Caenorhabditis elegans pfd-5 (Probable prefoldin subunit 5)

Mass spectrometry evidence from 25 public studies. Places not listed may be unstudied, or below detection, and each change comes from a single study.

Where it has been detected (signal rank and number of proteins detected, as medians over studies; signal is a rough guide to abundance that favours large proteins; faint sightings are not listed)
- embryo	rank 390 of 1900 (1 study)
- whole organism	rank 800 of 4100 (6 studies, 460 to 2900)
- larva	rank 750 of 3300 (1 study)
- whole body	rank 940 of 5100 (8 studies, middle half 650 to 1100)
- young adult	rank 950 of 5200 (2 studies, 730 to 1200)
- whole animal	rank 890 of 4300 (3 studies, 600 to 1300)
- adult worm	rank 640 of 2100 (1 study)
- dauer larva	rank 880 of 3100 (1 study)
- L4 larva	rank 980 of 3800 (2 studies, 840 to 1100)
- gonad	rank 900 of 2500 (1 study)
- intestine	rank 1200 of 2100 (1 study)

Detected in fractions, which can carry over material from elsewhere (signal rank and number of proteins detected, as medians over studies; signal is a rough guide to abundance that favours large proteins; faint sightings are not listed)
- whole-animal lysate, soluble fraction	rank 970 of 4000 (1 study)

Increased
- mobility class C vs mobility class A — single whole aged Caenorhabditis elegans worms — 1.8× (n=10)
- mobility class C vs mobility class B — single whole aged Caenorhabditis elegans worms — 1.9× (n=10)
- day 5 vs day 1 of adulthood, wild type — whole adult C. elegans worms — 1.6× (n=4)

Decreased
- adult day 10 vs adult day 1 — single whole adult Caenorhabditis elegans worms — 1.7× (n=10)
- added Hsp16.2 vs no added chaperone — insoluble fraction of lysate from non-synchronized hsp-17 deletion Caenorhabditis elegans heated at 37 °C — 2.7× (n=4)

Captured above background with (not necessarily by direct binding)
- Sip1 pull-down vs pre-immune serum control, at 37 °C — antiserum co-immunoprecipitations from lysate of mixed-stage Caenorhabditis elegans worms — 3.4× (n=3)
- Hsp16.2 pull-down vs pre-immune serum control, at 37 °C — antiserum co-immunoprecipitations from lysate of mixed-stage Caenorhabditis elegans worms — 3.4× (n=3)

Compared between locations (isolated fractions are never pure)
- gonad vs intestine, tissue pooled from five worms — Caenorhabditis elegans — 2.1× higher (n=4)